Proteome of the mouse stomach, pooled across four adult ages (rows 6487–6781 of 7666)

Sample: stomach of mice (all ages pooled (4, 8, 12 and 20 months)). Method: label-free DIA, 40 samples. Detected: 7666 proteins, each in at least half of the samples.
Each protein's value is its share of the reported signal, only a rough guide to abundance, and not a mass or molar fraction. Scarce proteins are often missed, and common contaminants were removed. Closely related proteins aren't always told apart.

6487. Kank3 [Q9Z1P7]  3.2 ppm
6488. Slc38a5 [Q3U1J0]  3.2 ppm, found in 26 of 40
6489. Eed [Q921E6]  3.2 ppm
6490. Alg14 [Q9D081]  3.2 ppm, found in 39 of 40
6491. Ift20 [Q61025]  3.2 ppm, found in 39 of 40
6492. Prmt7 [Q922X9]  3.2 ppm, found in 37 of 40
6493. Antxr1 [Q9CZ52]  3.2 ppm
6494. Lama1 [P19137]  3.2 ppm
6495. Utp14a [Q640M1]  3.2 ppm
6496. Rgs3 [Q9DC04]  3.2 ppm, found in 39 of 40
6497. Ighv7-1 [A0A075B5S2]  3.2 ppm, found in 24 of 40
6498. Elp5 [Q99L85]  3.2 ppm, found in 36 of 40
6499. Cpxm2 [Q9D2L5]  3.2 ppm
6500. Rxrb [P28704]  3.2 ppm
6501. Rims3 [Q80U57]  3.2 ppm, found in 37 of 40
6502. Hif1an [Q8BLR9]  3.2 ppm
6503. Ca12 [Q8CI85]  3.2 ppm
6504. Casp2 [P29594]  3.2 ppm, found in 36 of 40
6505. Pik3cb [Q8BTI9]  3.2 ppm, found in 36 of 40
6506. Max [P28574]  3.2 ppm, found in 39 of 40
6507. Igfals [P70389]  3.2 ppm
6508. Dnajc17 [Q91WT4]  3.2 ppm
6509. Kifbp [Q6ZPU9]  3.2 ppm, found in 39 of 40
6510. Ston2 [Q8BZ60]  3.2 ppm
6511. Zbtb7b [Q64321]  3.2 ppm
6512. Ctbs [Q8R242]  3.2 ppm
6513. Commd10 [Q8JZY2]  3.2 ppm
6514. Kdm6a [O70546]  3.2 ppm, found in 38 of 40
6515. Mfsd6 [Q8CBH5]  3.1 ppm
6516. Scgb1b2 [O35176]  3.1 ppm, found in 20 of 40
6517. Phf8 [Q80TJ7]  3.1 ppm, found in 37 of 40
6518. Olfml3 [Q8BK62]  3.1 ppm
6519. Fut4 [Q11127]  3.1 ppm
6520. Ltv1 [Q6NSQ7]  3.1 ppm, found in 39 of 40
6521. Chuk [Q60680]  3.1 ppm
6522. Ttc4 [Q8R3H9]  3.1 ppm
6523. Zmat2 [Q9CPW7]  3.1 ppm
6524. Fry [E9Q8I9]  3.1 ppm
6525. Smarcal1 [Q8BJL0]  3.1 ppm
6526. Ten1 [Q9D7K2]  3.1 ppm, found in 31 of 40
6527. Derl3 [Q9D8K3]  3.1 ppm, found in 34 of 40
6528. Zc2hc1a [Q8BJH1]  3.1 ppm, found in 35 of 40
6529. Phkb [Q7TSH2]  3.1 ppm, found in 39 of 40
6530. Phlda3 [Q9WV95]  3.1 ppm, found in 39 of 40
6531. Maged2 [Q9ER67]  3.1 ppm, found in 39 of 40
6532. Nfyc [P70353]  3.1 ppm, found in 33 of 40
6533. Ssh1 [Q76I79]  3.1 ppm, found in 39 of 40
6534. Tnnt3 [Q9QZ47]  3.1 ppm, found in 24 of 40
6535. Rexo4 [Q6PAQ4]  3.1 ppm, found in 36 of 40
6536. Arhgef10l [A2AWP8]  3.1 ppm, found in 39 of 40
6537. Alg8 [Q6P8H8]  3.1 ppm, found in 34 of 40
6538. Polr3a [B2RXC6]  3.1 ppm, found in 37 of 40
6539. Cyfip2 [Q5SQX6]  3.1 ppm
6540. Rasa4 [Q6PFQ7]  3.1 ppm, found in 38 of 40
6541. Tmem176b [Q9R1Q6]  3.1 ppm
6542. Pxylp1 [Q8BHA9]  3.1 ppm
6543. Rogdi [Q3TDK6]  3.1 ppm, found in 39 of 40
6544. Psmg4 [P0C7N9]  3.1 ppm, found in 38 of 40
6545. Lrsam1 [Q80ZI6]  3.1 ppm, found in 37 of 40
6546. Elf3 [Q3UPW2]  3.1 ppm
6547. Cd55 [Q61475]  3.1 ppm, found in 39 of 40
6548. Igkv6-17 [P01633]  3 ppm, found in 22 of 40
6549. Madd [Q80U28]  3 ppm
6550. Shank1 [D3YZU1]  3 ppm, found in 36 of 40
6551. Cep170 [Q6A065]  3 ppm, found in 39 of 40
6552. Slc35e1 [Q8CD26]  3 ppm
6553. Fbxw17 [Q8CFE8]  3 ppm
6554. Ces2b [Q6PDB7]  3 ppm
6555. Trub1 [Q8C0D0]  3 ppm, found in 38 of 40
6556. Phldb2 [Q8K1N2]  3 ppm, found in 39 of 40
6557. Mrpl34 [Q99N91]  3 ppm, found in 35 of 40
6558. Nde1 [Q9CZA6]  3 ppm, found in 37 of 40
6559. Ncapd2 [Q8K2Z4]  3 ppm, found in 34 of 40
6560. Nmnat1 [Q9EPA7]  3 ppm, found in 35 of 40
6561. Zfp384 [D3YX49]  3 ppm, found in 35 of 40
6562. Ythdf1 [P59326]  3 ppm, found in 37 of 40
6563. Cdc42se2 [Q8BGH7]  3 ppm, found in 38 of 40
6564. Srd5a3 [Q9WUP4]  3 ppm
6565. Rasgrp2 [Q9QUG9]  3 ppm
6566. Crtap [Q9CYD3]  3 ppm
6567. Sidt2 [Q8CIF6]  3 ppm
6568. Pcgf2 [P23798]  3 ppm
6569. Mthfs [Q9D110]  3 ppm, found in 35 of 40
6570. Dtnbp1 [Q91WZ8]  3 ppm, found in 39 of 40
6571. Scg3 [P47867]  3 ppm
6572. Smdt1 [Q9DB10]  3 ppm, found in 39 of 40
6573. Spink1 [P09036]  3 ppm, found in 28 of 40
6574. Slc1a4 [O35874]  3 ppm
6575. Pla2g6 [P97819]  3 ppm
6576. Agmo [Q8BS35]  3 ppm
6577. Camsap2 [Q8C1B1]  3 ppm, found in 39 of 40
6578. Defa6/Defa9/Defa11/… [P50704]  3 ppm, found in 24 of 40
6579. Rasef [Q5RI75]  3 ppm
6580. Bod1l [E9Q6J5]  3 ppm
6581. Ccm2 [Q8K2Y9]  3 ppm
6582. Epha7 [Q61772]  3 ppm, found in 35 of 40
6583. Cers2 [Q924Z4]  3 ppm
6584. Sde2 [Q8K1J5]  3 ppm, found in 38 of 40
6585. Nek6 [Q9ES70]  2.9 ppm, found in 37 of 40
6586. Cdkn1c [P49919]  2.9 ppm, found in 36 of 40
6587. Vwde [A0A0N4SVZ4]  2.9 ppm
6588. Maea [Q4VC33]  2.9 ppm
6589. Arvcf [P98203]  2.9 ppm
6590. Natd1 [Q9DBW3]  2.9 ppm, found in 36 of 40
6591. Rsrp1 [Q3UC65]  2.9 ppm, found in 36 of 40
6592. Sp1 [O89090]  2.9 ppm
6593. Xpc [P51612]  2.9 ppm, found in 39 of 40
6594. Ighv8-12 [A0A0G2JDE1]  2.9 ppm, found in 29 of 40
6595. Rft1 [Q8C3B8]  2.9 ppm, found in 38 of 40
6596. Dock11 [A2AF47]  2.9 ppm, found in 39 of 40
6597. Gal [P47212]  2.9 ppm
6598. Tp63 [O88898]  2.9 ppm, found in 23 of 40
6599. Terf2 [O35144]  2.9 ppm
6600. Blzf1 [Q8R2X8]  2.9 ppm, found in 36 of 40
6601. Pacs2 [Q3V3Q7]  2.9 ppm
6602. Mup5 [P11591]  2.9 ppm, found in 22 of 40
6603. Surf6 [P70279]  2.9 ppm, found in 39 of 40
6604. Scd1 [P13516]  2.9 ppm, found in 32 of 40
6605. Cdk1 [P11440]  2.9 ppm, found in 22 of 40
6606. Shank3 [Q4ACU6]  2.9 ppm, found in 34 of 40
6607. Ncor2 [Q9WU42]  2.9 ppm
6608. Atl1 [Q8BH66]  2.9 ppm, found in 39 of 40
6609. Pm20d1 [Q8C165]  2.9 ppm
6610. Atp7a [Q64430]  2.9 ppm
6611. Slc7a2 [P18581]  2.9 ppm, found in 26 of 40
6612. Bspry [Q80YW5]  2.9 ppm
6613. Ighv2-9-1 [A0A075B697]  2.9 ppm, found in 22 of 40
6614. Lrrk1 [Q3UHC2]  2.9 ppm, found in 39 of 40
6615. Arf2 [Q8BSL7]  2.9 ppm
6616. Adam28 [Q9JLN6]  2.9 ppm
6617. Aldh8a1 [Q8BH00]  2.9 ppm, found in 22 of 40
6618. Cnksr1 [A2A9K7]  2.9 ppm
6619. Ptpn3 [A2ALK8]  2.9 ppm
6620. Cplx1 [P63040]  2.9 ppm, found in 35 of 40
6621. Sowahc [Q8C0J6]  2.9 ppm, found in 39 of 40
6622. Oxld1 [Q9CR10]  2.9 ppm, found in 39 of 40
6623. Hmg20a [Q9DC33]  2.9 ppm
6624. Ptprg [Q05909]  2.9 ppm
6625. Cdkn2c [Q60772]  2.9 ppm, found in 39 of 40
6626. Pdzk1ip1 [Q9CQH0]  2.9 ppm, found in 28 of 40
6627. Camkk2 [Q8C078]  2.9 ppm, found in 39 of 40
6628. Eef1akmt2 [Q9D853]  2.8 ppm
6629. Arhgap25 [Q8BYW1]  2.8 ppm, found in 39 of 40
6630. Pcnt [P48725]  2.8 ppm
6631. Usf1 [Q61069]  2.8 ppm, found in 34 of 40
6632. Sfr1 [Q8BP27]  2.8 ppm
6633. Asap1 [Q9QWY8]  2.8 ppm, found in 39 of 40
6634. Tprg1 [Q8CB49]  2.8 ppm, found in 35 of 40
6635. Cdh17 [Q9R100]  2.8 ppm, found in 21 of 40
6636. Scg5 [P12961]  2.8 ppm, found in 36 of 40
6637. Entpd3 [Q8BFW6]  2.8 ppm
6638. Pex11b [Q9Z210]  2.8 ppm, found in 39 of 40
6639. Pde4d [Q01063]  2.8 ppm, found in 39 of 40
6640. Sv2a [Q9JIS5]  2.8 ppm, found in 37 of 40
6641. Cdyl [Q9WTK2]  2.8 ppm, found in 38 of 40
6642. Nsa2 [Q9CR47]  2.8 ppm
6643. Phf14 [Q9D4H9]  2.8 ppm
6644. Hmgn1 [P18608]  2.8 ppm, found in 27 of 40
6645. Crtc3 [Q91X84]  2.8 ppm, found in 36 of 40
6646. Phf1 [Q9Z1B8]  2.8 ppm, found in 33 of 40
6647. Cdkn2aipnl [Q9D211]  2.8 ppm, found in 33 of 40
6648. Nudt6 [Q8CH40]  2.8 ppm, found in 30 of 40
6649. Igkv4-53 [A0A075B677]  2.8 ppm, found in 30 of 40
6650. Bnipl [Q99JU7]  2.8 ppm, found in 36 of 40
6651. Ints10 [Q8K2A7]  2.8 ppm
6652. Tut1 [Q8R3F9]  2.8 ppm, found in 39 of 40
6653. Gk5 [Q8BX05]  2.8 ppm, found in 29 of 40
6654. Nfx1 [B1AY10]  2.8 ppm
6655. Wwc1 [Q5SXA9]  2.8 ppm, found in 38 of 40
6656. Spout1 [Q3UHX9]  2.8 ppm, found in 33 of 40
6657. Fam185a [Q7TPD2]  2.8 ppm, found in 38 of 40
6658. Cpb2 [Q9JHH6]  2.8 ppm, found in 38 of 40
6659. Map4k5 [Q8BPM2]  2.8 ppm, found in 39 of 40
6660. Daam2 [Q80U19]  2.8 ppm, found in 39 of 40
6661. Igkv1-135 [A0A0B4J1H7]  2.8 ppm, found in 31 of 40
6662. Zfyve9 [A2A8R0]  2.8 ppm, found in 38 of 40
6663. Rsf1 [E9PWW9]  2.8 ppm
6664. Pex26 [Q8BGI5]  2.8 ppm, found in 37 of 40
6665. Snca [O55042]  2.8 ppm, found in 39 of 40
6666. Mpzl2 [O70255]  2.8 ppm, found in 35 of 40
6667. Ephb2 [P54763]  2.8 ppm
6668. Casp12 [O08736]  2.8 ppm, found in 39 of 40
6669. Cfap418 [Q3UJP5]  2.8 ppm
6670. Med16 [Q6PGF3]  2.8 ppm, found in 39 of 40
6671. Dusp12 [Q9D0T2]  2.8 ppm
6672. Myo5a [Q99104]  2.8 ppm, found in 38 of 40
6673. Stx1b [P61264]  2.8 ppm, found in 27 of 40
6674. Taf4 [A0A2I3BPN6]  2.8 ppm, found in 39 of 40
6675. Urb1 [Q571H0]  2.8 ppm
6676. Ssc5d [Q8BV57]  2.7 ppm, found in 39 of 40
6677. Ugt1a6b [K9J7B2]  2.7 ppm, found in 28 of 40
6678. Hoga1 [Q9DCU9]  2.7 ppm, found in 35 of 40
6679. Cnot4 [Q8BT14]  2.7 ppm, found in 39 of 40
6680. Cpeb2 [Q812E0]  2.7 ppm, found in 39 of 40
6681. Exoc6 [Q8R313]  2.7 ppm
6682. Cadps2 [Q8BYR5]  2.7 ppm, found in 36 of 40
6683. Rel [P15307]  2.7 ppm, found in 39 of 40
6684. Rasal2 [D3YUS5]  2.7 ppm
6685. Tmem181a [Q3U3W2]  2.7 ppm
6686. Wdcp [Q6NV72]  2.7 ppm, found in 39 of 40
6687. Slc25a29 [Q8BL03]  2.7 ppm, found in 38 of 40
6688. Traf6 [P70196]  2.7 ppm
6689. Parp2 [O88554]  2.7 ppm
6690. Was [P70315]  2.7 ppm
6691. Gle1 [Q8R322]  2.7 ppm
6692. Klhl22 [Q99JN2]  2.7 ppm
6693. Nf1 [Q04690]  2.7 ppm
6694. Cln5 [Q3UMW8]  2.7 ppm, found in 36 of 40
6695. Tmcc3 [Q8R310]  2.7 ppm, found in 39 of 40
6696. Champ1 [Q8K327]  2.7 ppm, found in 28 of 40
6697. Nrbf2 [Q8VCQ3]  2.7 ppm, found in 31 of 40
6698. Mthfr [Q9WU20]  2.7 ppm, found in 37 of 40
6699. Map3k7 [Q62073]  2.7 ppm
6700. Dicer1 [Q8R418]  2.7 ppm, found in 39 of 40
6701. C6 [E9Q6D8]  2.7 ppm, found in 28 of 40
6702. Naa38 [Q9D2U5]  2.7 ppm, found in 31 of 40
6703. Atm [Q62388]  2.7 ppm
6704. Ntaq1 [Q80WB5]  2.7 ppm
6705. Smg1 [Q8BKX6]  2.7 ppm, found in 39 of 40
6706. Q80X32 (UPF0461 protein C5orf24 homolog)  2.7 ppm, found in 36 of 40
6707. Shkbp1 [Q6P7W2]  2.7 ppm, found in 39 of 40
6708. Nsmce1 [Q9D720]  2.7 ppm
6709. Sash1 [P59808]  2.7 ppm, found in 39 of 40
6710. Gbp6 [A0A0G2JDV3]  2.6 ppm, found in 37 of 40
6711. Qprt [Q91X91]  2.6 ppm, found in 38 of 40
6712. Hectd4 [E9Q2E4]  2.6 ppm
6713. F13b [Q07968]  2.6 ppm
6714. Klhl42 [Q8BFQ9]  2.6 ppm
6715. Khnyn [Q80U38]  2.6 ppm
6716. Rrm2b [Q6PEE3]  2.6 ppm
6717. Cand2 [Q6ZQ73]  2.6 ppm, found in 39 of 40
6718. Spata13 [Q5DU57]  2.6 ppm, found in 38 of 40
6719. Oas3 [Q8VI93]  2.6 ppm, found in 32 of 40
6720. Zdhhc6 [Q9CPV7]  2.6 ppm
6721. Mier1 [Q5UAK0]  2.6 ppm, found in 37 of 40
6722. Klhdc4 [Q921I2]  2.6 ppm
6723. Met [P16056]  2.6 ppm
6724. mt-Nd2 [P03893]  2.6 ppm
6725. Sptssb [Q925E8]  2.6 ppm
6726. Neo1 [P97798]  2.6 ppm
6727. Mrtfa [Q8K4J6]  2.6 ppm
6728. Smg8 [Q8VE18]  2.6 ppm
6729. Dhx58 [Q99J87]  2.6 ppm, found in 38 of 40
6730. Fam83f [Q3UKU4]  2.6 ppm, found in 38 of 40
6731. Phc3 [Q8CHP6]  2.6 ppm, found in 38 of 40
6732. Rtf1 [A2AQ19]  2.6 ppm
6733. Myo7a [P97479]  2.6 ppm, found in 22 of 40
6734. Abhd3 [Q91ZH7]  2.6 ppm, found in 39 of 40
6735. Mettl15 [Q9DCL4]  2.6 ppm
6736. Igkv8-27 [A0A075B5N4]  2.6 ppm, found in 32 of 40
6737. Nfatc2 [Q60591]  2.6 ppm
6738. Rbks [Q8R1Q9]  2.6 ppm, found in 39 of 40
6739. Sorcs2 [Q9EPR5]  2.6 ppm
6740. Trmt1l [A2RSY6]  2.6 ppm
6741. Tc2n [Q91XT6]  2.6 ppm, found in 38 of 40
6742. Kcnk1 [O08581]  2.6 ppm, found in 21 of 40
6743. Unc93b1 [Q8VCW4]  2.6 ppm
6744. Pf4 [Q9Z126]  2.6 ppm, found in 25 of 40
6745. Fabp7 [P51880]  2.5 ppm, found in 36 of 40
6746. Zfand3 [Q497H0]  2.5 ppm, found in 32 of 40
6747. Phf24 [Q80TL4]  2.5 ppm
6748. Gtf3c2 [Q8BL74]  2.5 ppm
6749. Chd2 [E9PZM4]  2.5 ppm
6750. Ddx54 [Q8K4L0]  2.5 ppm
6751. Plpp2 [Q9DAX2]  2.5 ppm, found in 31 of 40
6752. Taf6l [Q8R2K4]  2.5 ppm, found in 37 of 40
6753. Glce [Q9EPS3]  2.5 ppm
6754. Agxt [O35423]  2.5 ppm, found in 21 of 40
6755. Mepce [Q8K3A9]  2.5 ppm
6756. Plcd3 [Q8K2J0]  2.5 ppm, found in 37 of 40
6757. Map3k4 [O08648]  2.5 ppm
6758. Mrm2 [Q9CPY0]  2.5 ppm, found in 39 of 40
6759. Ripk3 [Q9QZL0]  2.5 ppm, found in 38 of 40
6760. Cracr2a [Q3UP38]  2.5 ppm
6761. Trir [Q9D735]  2.5 ppm, found in 36 of 40
6762. Slc4a4 [O88343]  2.5 ppm
6763. Nckipsd [Q9ESJ4]  2.5 ppm
6764. Slc8a2 [Q8K596]  2.5 ppm, found in 36 of 40
6765. Dock4 [P59764]  2.5 ppm, found in 36 of 40
6766. Gfpt2 [Q9Z2Z9]  2.5 ppm, found in 34 of 40
6767. Ehmt2 [Q9Z148]  2.5 ppm
6768. Tubgcp3 [P58854]  2.5 ppm
6769. Dhx34 [Q9DBV3]  2.5 ppm, found in 29 of 40
6770. Nfya [P23708]  2.5 ppm, found in 38 of 40
6771. Oasl2 [Q9Z2F2]  2.5 ppm, found in 33 of 40
6772. Commd7 [Q8BG94]  2.5 ppm
6773. Ngef [Q8CHT1]  2.5 ppm, found in 39 of 40
6774. Smarcd1 [Q61466]  2.5 ppm, found in 39 of 40
6775. Ctdspl2 [Q8BG15]  2.5 ppm
6776. Ighv3-6 [P18531]  2.5 ppm
6777. Igfbp6 [P47880]  2.5 ppm, found in 34 of 40
6778. Trim34a [Q99PP6]  2.5 ppm, found in 32 of 40
6779. Med23 [Q80YQ2]  2.5 ppm, found in 38 of 40
6780. Kxd1 [Q80XH1]  2.5 ppm, found in 36 of 40
6781. Syt8 [Q9R0N6]  2.5 ppm